Title: Proteome of TERT-immortalized human foreskin fibroblasts, mock-infected or infected with cytomegalovirus strain Merlin (rows 1–388 of 6212)

Human fetal foreskin fibroblasts immortalized with telomerase (HFFF-TERT) were mock-infected or infected with the low-passage human cytomegalovirus (HCMV) strain Merlin, and some infected cultures received the inhibitor MG132 or its solvent, DMSO, late in infection. MG132 blocks the proteasome and also some calpains and cathepsins, so proteins that the virus marks for destruction build up again. Whole-cell lysates from all conditions are combined here to give a general picture of what these fibroblasts contain. Viral proteins are therefore present alongside the host proteome.

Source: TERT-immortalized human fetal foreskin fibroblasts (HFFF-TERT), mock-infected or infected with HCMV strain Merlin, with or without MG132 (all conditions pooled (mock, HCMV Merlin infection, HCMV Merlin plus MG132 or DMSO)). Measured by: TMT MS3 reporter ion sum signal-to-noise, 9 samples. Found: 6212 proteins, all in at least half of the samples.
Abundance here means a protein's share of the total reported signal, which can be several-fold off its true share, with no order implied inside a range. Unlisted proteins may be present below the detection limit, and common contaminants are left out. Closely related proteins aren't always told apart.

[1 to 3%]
Neuroblast differentiation-associated protein AHNAK (AHNAK).

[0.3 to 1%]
Actin, aortic smooth muscle (ACTA2); Annexin A2 (ANXA2); Collagen alpha-3(VI) chain (COL6A3); Cytoplasmic dynein 1 heavy chain 1 (DYNC1H1); Filamin-A (FLNA); Fibronectin (FN1); Myosin-9 (MYH9); Plectin (PLEC); Vimentin (VIM).

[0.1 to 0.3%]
ATP-citrate synthase (ACLY); Actin, cytoplasmic 1 (ACTB); Alpha-actinin-1 (ACTN1); Alpha-actinin-4 (ACTN4); Annexin A1 (ANXA1); Annexin A5 (ANXA5); Annexin A6 (ANXA6); Calreticulin (CALR); T-complex protein 1 subunit epsilon (CCT5); Cytoskeleton-associated protein 4 (CKAP4); Cytoskeleton-associated protein 5 (CKAP5); Clathrin heavy chain 1 (CLTC); Collagen alpha-1(XII) chain (COL12A1); Coatomer subunit alpha (COPA); ATP-dependent RNA helicase A (DHX9); Dystonin (DST); Elongation factor 1-alpha 1 (EEF1A1); Elongation factor 2 (EEF2); Eukaryotic translation initiation factor 3 subunit A (EIF3A); Alpha-enolase (ENO1); Bifunctional glutamate/proline--tRNA ligase (EPRS1); Ezrin (EZR); Filamin-B (FLNB); Glyceraldehyde-3-phosphate dehydrogenase (GAPDH); Stalled ribosome sensor GCN1 (GCN1); Golgin subfamily B member 1 (GOLGB1); Histone H2B type 2-F (H2BC18); Histone H4 (H4C1); Vigilin (HDLBP); Heterogeneous nuclear ribonucleoprotein M (HNRNPM).
Heterogeneous nuclear ribonucleoprotein U (HNRNPU); Heat shock protein HSP 90-alpha (HSP90AA1); Heat shock protein HSP 90-beta (HSP90AB1); Endoplasmin (HSP90B1); Heat shock 70 kDa protein 1B (HSPA1B); Endoplasmic reticulum chaperone BiP (HSPA5); Heat shock cognate 71 kDa protein (HSPA8); Stress-70 protein, mitochondrial (HSPA9); 60 kDa heat shock protein, mitochondrial (HSPD1); Basement membrane-specific heparan sulfate proteoglycan core protein (HSPG2); Interleukin enhancer-binding factor 3 (ILF3); Ras GTPase-activating-like protein IQGAP1 (IQGAP1); Integrin beta-1 (ITGB1); Kinectin (KTN1); Galectin-1 (LGALS1); Prelamin-A/C (LMNA); Prolow-density lipoprotein receptor-related protein 1 (LRP1); Leucine-rich PPR motif-containing protein, mitochondrial (LRPPRC); Microtubule-actin cross-linking factor 1, isoforms 1/2/3/4/5 (MACF1); Microtubule-associated protein 1B (MAP1B); Microtubule-associated protein 4 (MAP4); Malate dehydrogenase, mitochondrial (MDH2); Myosin-10 (MYH10); Myoferlin (MYOF); Nucleolin (NCL); Nestin (NES); Protein disulfide-isomerase (P4HB); Protein disulfide-isomerase A3 (PDIA3); Protein disulfide-isomerase A4 (PDIA4); Pyruvate kinase PKM (PKM).
POTE ankyrin domain family member I (POTEI); DNA-dependent protein kinase catalytic subunit (PRKDC); Pre-mRNA-processing-splicing factor 8 (PRPF8); E3 SUMO-protein ligase RanBP2 (RANBP2); Small ribosomal subunit protein uS3 (RPS3); Ribosome-binding protein 1 (RRBP1); Serpin H1 (SERPINH1); Staphylococcal nuclease domain-containing protein 1 (SND1); U5 small nuclear ribonucleoprotein 200 kDa helicase (SNRNP200); Spectrin alpha chain, non-erythrocytic 1 (SPTAN1); Spectrin beta chain, non-erythrocytic 1 (SPTBN1); Nesprin-1 (SYNE1); Transgelin (TAGLN); Thrombospondin-1 (THBS1); Talin-1 (TLN1); Tenascin (TNC); Nucleoprotein TPR (TPR); Tubulin alpha-1B chain (TUBA1B); Tubulin beta-3 chain (TUBB3); Tubulin beta-4B chain (TUBB4B); Utrophin (UTRN); Vinculin (VCL).

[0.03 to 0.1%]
Alanine--tRNA ligase, cytoplasmic (AARS1); Apoptotic chromatin condensation inducer in the nucleus (ACIN1); Aconitate hydratase, mitochondrial (ACO2); Fatty acid CoA ligase Acsl3 (ACSL3); Double-stranded RNA-specific adenosine deaminase (ADAR); Alcohol dehydrogenase class-3 (ADH5); Protein AHNAK2 (AHNAK2); A-kinase anchor protein 12 (AKAP12).
Delta-1-pyrroline-5-carboxylate synthase (ALDH18A1); Mitochondrial 10-formyltetrahydrofolate dehydrogenase (ALDH1L2); Alpha-aminoadipic semialdehyde dehydrogenase (ALDH7A1); Fructose-bisphosphate aldolase A (ALDOA); Aminopeptidase N (ANPEP); AP-2 complex subunit alpha-1 (AP2A1); AP-2 complex subunit beta (AP2B1); AP-2 complex subunit mu (AP2M1).
AP-3 complex subunit beta-1 (AP3B1); AP-3 complex subunit delta-1 (AP3D1); Coatomer subunit delta (ARCN1); Actin-related protein 2/3 complex subunit 2 (ARPC2); Aspartyl/asparaginyl beta-hydroxylase (ASPH); Atlastin-3 (ATL3); Sodium/potassium-transporting ATPase subunit alpha-1 (ATP1A1); Sarcoplasmic/endoplasmic reticulum calcium ATPase 2 (ATP2A2).
ATP synthase F(1) complex subunit alpha, mitochondrial (ATP5F1A); ATP synthase F(1) complex subunit beta, mitochondrial (ATP5F1B); ATP synthase peripheral stalk subunit d, mitochondrial (ATP5PD); Tyrosine-protein kinase BAZ1B (BAZ1B); Caldesmon (CALD1); Calumenin (CALU); Cullin-associated NEDD8-dissociated protein 1 (CAND1); Calnexin (CANX).
Adenylyl cyclase-associated protein 1 (CAP1); Calpain-2 catalytic subunit (CAPN2); Cysteine--tRNA ligase, cytoplasmic (CARS1); Calpastatin (CAST); Caveolae-associated protein 1 (CAVIN1); Cell cycle and apoptosis regulator protein 2 (CCAR2); T-complex protein 1 subunit beta (CCT2); T-complex protein 1 subunit gamma (CCT3).
T-complex protein 1 subunit delta (CCT4); T-complex protein 1 subunit zeta (CCT6A); T-complex protein 1 subunit eta (CCT7); T-complex protein 1 subunit theta (CCT8); Cofilin-1 (CFL1); Chromodomain-helicase-DNA-binding protein 4 (CHD4); Chloride intracellular channel protein 4 (CLIC4); CAP-Gly domain-containing linker protein 1 (CLIP1).
Calponin-1 (CNN1); Collagen alpha-1(I) chain (COL1A1); Collagen alpha-1(VI) chain (COL6A1); Collagen alpha-2(VI) chain (COL6A2); Coatomer subunit beta (COPB1); Coatomer subunit beta' (COPB2); Coatomer subunit gamma-1 (COPG1); Coronin-1C (CORO1C).
Citrate synthase, mitochondrial (CS); Cold shock domain-containing protein E1 (CSDE1); Exportin-2 (CSE1L); Chondroitin sulfate proteoglycan 4 (CSPG4); Catenin alpha-1 (CTNNA1); Catenin delta-1 (CTNND1); Cathepsin D (CTSD); Cullin-4B (CUL4B).
Aspartate--tRNA ligase, cytoplasmic (DARS1); Drebrin (DBN1); DNA damage-binding protein 1 (DDB1); ATP-dependent RNA helicase DDX1 (DDX1); Probable ATP-dependent RNA helicase DDX17 (DDX17); Nucleolar RNA helicase 2 (DDX21); Spliceosome RNA helicase DDX39B (DDX39B); ATP-dependent RNA helicase DDX3X (DDX3X).
Probable ATP-dependent RNA helicase DDX5 (DDX5); DnaJ homolog subfamily C member 13 (DNAJC13); Dihydropyrimidinase-related protein 3 (DPYSL3); Desmoplakin (DSP); Cytoplasmic dynein 1 light intermediate chain 1 (DYNC1LI1); Proteasome adapter and scaffold protein ECM29 (ECPAS); Early endosome antigen 1 (EEA1); Elongation factor 1-delta (EEF1D).
Elongation factor 1-gamma (EEF1G); 116 kDa U5 small nuclear ribonucleoprotein component (EFTUD2); EH domain-containing protein 2 (EHD2); Eukaryotic translation initiation factor 3 subunit C (EIF3C); Eukaryotic translation initiation factor 3 subunit I (EIF3I); Eukaryotic translation initiation factor 3 subunit L (EIF3L); Eukaryotic initiation factor 4A-II (EIF4A2); Eukaryotic translation initiation factor 4 gamma 1 (EIF4G1).
Eukaryotic translation initiation factor 4 gamma 2 (EIF4G2); Eukaryotic translation initiation factor 5B (EIF5B); Fatty acid synthase (FASN); Protocadherin Fat 1 (FAT1); Fibrillin-1 (FBN1); Fibrillin-2 (FBN2); Fermitin family homolog 2 (FERMT2); Peptidyl-prolyl cis-trans isomerase FKBP10 (FKBP10).
Peptidyl-prolyl cis-trans isomerase FKBP4 (FKBP4); Peptidyl-prolyl cis-trans isomerase FKBP9 (FKBP9); Protein flightless-1 homolog (FLII); Neutral alpha-glucosidase AB (GANAB); Glycine--tRNA ligase (GARS1); Rab GDP dissociation inhibitor alpha (GDI1); Rab GDP dissociation inhibitor beta (GDI2); Golgi apparatus protein 1 (GLG1).
Glutamate dehydrogenase 1, mitochondrial (GLUD1); Golgin subfamily A member 3 (GOLGA3); Golgin subfamily A member 4 (GOLGA4); Aspartate aminotransferase, mitochondrial (GOT2); Gelsolin (GSN); Glutathione S-transferase P (GSTP1); General transcription factor II-I (GTF2I); Histone H2AX (H2AX).
Trifunctional enzyme subunit alpha, mitochondrial (HADHA); Trifunctional enzyme subunit beta, mitochondrial (HADHB); Host cell factor 1 (HCFC1); Hexokinase-1 (HK1); High mobility group protein B1 (HMGB1); Heterogeneous nuclear ribonucleoproteins A2/B1 (HNRNPA2B1); Heterogeneous nuclear ribonucleoprotein A3 (HNRNPA3); Heterogeneous nuclear ribonucleoproteins C1/C2 (HNRNPC).
Heterogeneous nuclear ribonucleoprotein D-like (HNRNPDL); Heterogeneous nuclear ribonucleoprotein K (HNRNPK); Heterogeneous nuclear ribonucleoprotein L (HNRNPL); Heterogeneous nuclear ribonucleoprotein R (HNRNPR); Heterogeneous nuclear ribonucleoprotein U-like protein 1 (HNRNPUL1); Heterogeneous nuclear ribonucleoprotein U-like protein 2 (HNRNPUL2); Peroxisomal multifunctional enzyme type 2 (HSD17B4); Heat shock 70 kDa protein 4 (HSPA4).
Heat shock protein beta-1 (HSPB1); Heat shock protein 105 kDa (HSPH1); E3 ubiquitin-protein ligase HUWE1 (HUWE1); Hypoxia up-regulated protein 1 (HYOU1); Isoleucine--tRNA ligase, cytoplasmic (IARS1); Isocitrate dehydrogenase [NADP], mitochondrial (IDH2); Cation-independent mannose-6-phosphate receptor (IGF2R); MICOS complex subunit MIC60 (IMMT).
Importin-5 (IPO5); Integrin alpha-1 (ITGA1); Integrin alpha-V (ITGAV); Far upstream element-binding protein 2 (KHSRP); Kinesin-1 heavy chain (KIF5B); Importin subunit beta-1 (KPNB1); Laminin subunit gamma-1 (LAMC1); Leucine--tRNA ligase, cytoplasmic (LARS1).
L-lactate dehydrogenase A chain (LDHA); L-lactate dehydrogenase B chain (LDHB); LIM domain and actin-binding protein 1 (LIMA1); Lamin-B1 (LMNB1); Lamin-B2 (LMNB2); LIM domain only protein 7 (LMO7); Lipoma-preferred partner (LPP); Latent-transforming growth factor beta-binding protein 1 (LTBP1).
Microtubule-associated protein 1A (MAP1A); Matrin-3 (MATR3); Proliferation marker protein Ki-67 (MKI67); Moesin (MSN); C-1-tetrahydrofolate synthase, cytoplasmic (MTHFD1); Major vault protein (MVP); Matrix-remodeling-associated protein 5 (MXRA5); Myosin-11 (MYH11).
Myosin regulatory light chain 12B (MYL12B); Myosin light chain kinase, smooth muscle (MYLK); Unconventional myosin-Ic (MYO1C); Unconventional myosin-Va (MYO5A); Nuclear autoantigenic sperm protein (NASP); Nck-associated protein 1 (NCKAP1); Nexilin (NEXN); Nucleoside diphosphate kinase B (NME2).
NAD(P) transhydrogenase, mitochondrial (NNT); BOS complex subunit NOMO2 (NOMO2); Non-POU domain-containing octamer-binding protein (NONO); Nucleophosmin (NPM1); Vesicle-fusing ATPase (NSF); Nuclear migration protein nudC (NUDC); Nuclear mitotic apparatus protein 1 (NUMA1); 2-oxoglutarate dehydrogenase complex component E1 (OGDH).
Prolyl 4-hydroxylase subunit alpha-1 (P4HA1); Proliferation-associated protein 2G4 (PA2G4); Polyadenylate-binding protein 4 (PABPC4); Poly [ADP-ribose] polymerase 1 (PARP1); Poly(rC)-binding protein 2 (PCBP2); Protein RRP5 homolog (PDCD11); Programmed cell death 6-interacting protein (PDCD6IP); PDZ and LIM domain protein 7 (PDLIM7).
Sister chromatid cohesion protein PDS5 homolog B (PDS5B); ATP-dependent 6-phosphofructokinase, platelet type (PFKP); Profilin-1 (PFN1); Phosphoglycerate kinase 1 (PGK1); Procollagen-lysine,2-oxoglutarate 5-dioxygenase 1 (PLOD1); Plastin-3 (PLS3); DNA-directed RNA polymerase II subunit RPB1 (POLR2A); Peptidyl-prolyl cis-trans isomerase A (PPIA).
Peptidyl-prolyl cis-trans isomerase B (PPIB); Protein phosphatase 1 regulatory subunit 12A (PPP1R12A); Peroxiredoxin-1 (PRDX1); Glucosidase 2 subunit beta (PRKCSH); Pre-mRNA-processing factor 6 (PRPF6); Protein PRRC2C (PRRC2C); Prosaposin (PSAP); 26S proteasome regulatory subunit 4 (PSMC1).
26S proteasome regulatory subunit 7 (PSMC2); 26S proteasome regulatory subunit 6A (PSMC3); 26S proteasome non-ATPase regulatory subunit 1 (PSMD1); 26S proteasome non-ATPase regulatory subunit 11 (PSMD11); 26S proteasome non-ATPase regulatory subunit 2 (PSMD2); Poly(U)-binding-splicing factor PUF60 (PUF60); Glycogen phosphorylase, brain form (PYGB); Glycogen phosphorylase, liver form (PYGL).
DNA repair protein RAD50 (RAD50); Arginine--tRNA ligase, cytoplasmic (RARS1); ATP-dependent DNA helicase Q1 (RECQL); E3 ubiquitin-protein ligase RNF213 (RNF213); Rho-associated protein kinase 2 (ROCK2); Large ribosomal subunit protein uL1 (RPL10A); Large ribosomal subunit protein eL13 (RPL13); Large ribosomal subunit protein uL13 (RPL13A).
Large ribosomal subunit protein uL22 (RPL17); Large ribosomal subunit protein eL20 (RPL18A); Large ribosomal subunit protein uL3 (RPL3); Large ribosomal subunit protein eL32 (RPL32); Large ribosomal subunit protein uL4 (RPL4); Large ribosomal subunit protein uL18 (RPL5); Large ribosomal subunit protein eL6 (RPL6); Large ribosomal subunit protein eL8 (RPL7A).
Large ribosomal subunit protein uL10 (RPLP0); Dolichyl-diphosphooligosaccharide--protein glycosyltransferase subunit 1 (RPN1); Dolichyl-diphosphooligosaccharide--protein glycosyltransferase subunit 2 (RPN2); Small ribosomal subunit protein uS9 (RPS16); Small ribosomal subunit protein uS5 (RPS2); Ubiquitin-ribosomal protein eS31 fusion protein (RPS27A); Small ribosomal subunit protein eS1 (RPS3A); Small ribosomal subunit protein uS4 (RPS9).
RNA-splicing ligase RtcB homolog (RTCB); Sec1 family domain-containing protein 1 (SCFD1); Sterol carrier protein 2 (SCP2); Protein transport protein Sec23A (SEC23A); Protein transport protein Sec24D (SEC24D); Protein transport protein Sec31A (SEC31A); Septin-9 (SEPTIN9); SERPINE1 mRNA-binding protein 1 (SERBP1).
Splicing factor 3B subunit 1 (SF3B1); Splicing factor 3B subunit 2 (SF3B2); Splicing factor 3B subunit 3 (SF3B3); Splicing factor, proline- and glutamine-rich (SFPQ); Superkiller complex protein 3 (SKIC3); SWI/SNF-related matrix-associated actin-dependent regulator of chromatin subfamily A member 4 (SMARCA4); Structural maintenance of chromosomes protein 1A (SMC1A); Structural maintenance of chromosomes protein 3 (SMC3).
Lupus La protein (SSB); Signal transducer and activator of transcription 1-alpha/beta (STAT1); Stress-induced-phosphoprotein 1 (STIP1); FACT complex subunit SPT16 (SUPT16H); Transcription elongation factor SPT6 (SUPT6H); Heterogeneous nuclear ribonucleoprotein Q (SYNCRIP); Synaptopodin-2 (SYNPO2); Transgelin-2 (TAGLN2).
Transaldolase (TALDO1); T-complex protein 1 subunit alpha (TCP1); Transferrin receptor protein 1 (TFRC); Transketolase (TKT); Talin-2 (TLN2); 182 kDa tankyrase-1-binding protein (TNKS1BP1); DNA topoisomerase 1 (TOP1); DNA topoisomerase 2-beta (TOP2B).
Triosephosphate isomerase (TPI1); Tropomyosin alpha-3 chain (TPM3); Tropomyosin alpha-4 chain (TPM4); Tripeptidyl-peptidase 2 (TPP2); Transcription intermediary factor 1-beta (TRIM28); Thyroid receptor-interacting protein 11 (TRIP11); Tubulin beta-6 chain (TUBB6); Elongation factor Tu, mitochondrial (TUFM).
Thioredoxin domain-containing protein 5 (TXNDC5); Uveal autoantigen with coiled-coil domains and ankyrin repeats (UACA); Ubiquitin-like modifier-activating enzyme 1 (UBA1); Ubiquitin-like modifier-activating enzyme 6 (UBA6); E3 ubiquitin-protein ligase UBR4 (UBR4); UDP-glucose 6-dehydrogenase (UGDH); UDP-glucose:glycoprotein glucosyltransferase 1 (UGGT1); Immediate early protein IE1 (UL123) from Human cytomegalovirus.
DNA polymerase catalytic subunit (UL54) from Human cytomegalovirus; 65 kDa phosphoprotein (UL83) from Human cytomegalovirus; Regulator of nonsense transcripts 1 (UPF1); General vesicular transport factor p115 (USO1); Ubiquitin carboxyl-terminal hydrolase 9X (USP9X); Valine--tRNA ligase (VARS1); Transitional endoplasmic reticulum ATPase (VCP); Non-selective voltage-gated ion channel VDAC1 (VDAC1).
WD repeat-containing protein 1 (WDR1); Exportin-1 (XPO1); X-ray repair cross-complementing protein 5 (XRCC5); X-ray repair cross-complementing protein 6 (XRCC6); Tyrosine--tRNA ligase, cytoplasmic (YARS1); 14-3-3 protein epsilon (YWHAE); Zinc finger protein 638 (ZNF638); Zyxin (ZYX).

Large cytoskeletal and adhesion proteins lead the list (AHNAK, filamins, plectin, non-muscle myosin-9, talin, vinculin), together with extracellular-matrix proteins typical of fibroblasts such as fibronectin, collagen VI and the basement-membrane proteoglycan perlecan. Vimentin and the collagen chaperone serpin H1 are also near the top. Smooth-muscle actin and transgelin rank high as well, which fits the contractile, myofibroblast-like state that cultured fibroblasts often take on. Values are each protein's share of the total reporter signal, not absolute amounts. The samples all come from one immortalized cell line, so they are repeated cultures rather than independent donors.